Danio rerio dhtkd1, 2-oxoadipate dehydrogenase complex component E1 [Q5PRA2]

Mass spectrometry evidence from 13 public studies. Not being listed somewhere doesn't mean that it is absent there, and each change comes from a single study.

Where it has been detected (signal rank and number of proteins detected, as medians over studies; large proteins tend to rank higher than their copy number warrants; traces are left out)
- ventricle — no. 610 of 5000 (1 study)
- atrium — no. 630 of 5300 (1 study)
- retina — no. 340 of 1300 (1 study)
- brain — no. 320 of 800 (1 study)
- liver — no. 820 of 5200 (1 study)
- larva — no. 1000 of 6000 (1 study)
- larval trunk — no. 1300 of 5700 (1 study)
- heart — no. 710 of 1200 (1 study)
- sperm — no. 1800 of 4700 (1 study)
- eye — no. 1400 of 2700 (1 study)
- PAC2 cells — no. 2700 of 6400 (1 study)
- embryo — no. 3900 of 7700 (1 study)

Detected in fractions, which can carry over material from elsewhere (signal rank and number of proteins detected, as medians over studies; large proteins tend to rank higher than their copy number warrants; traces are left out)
- skeletal muscle, mitochondria — no. 270 of 1100 (1 study)
- retina photoreceptors, outer segments — no. 300 of 1000 (1 study)

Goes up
- deyolked whole zebrafish larvae | eif2b3 knockout vs wild type | 2.1-fold (n=3)

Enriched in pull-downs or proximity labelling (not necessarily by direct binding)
- BONCAT (DBCO-agarose click) pull-downs from whole zebrafish larvae | AHA-labeled (4 mM, 48 h) vs unlabeled control | 5.3-fold (n=3)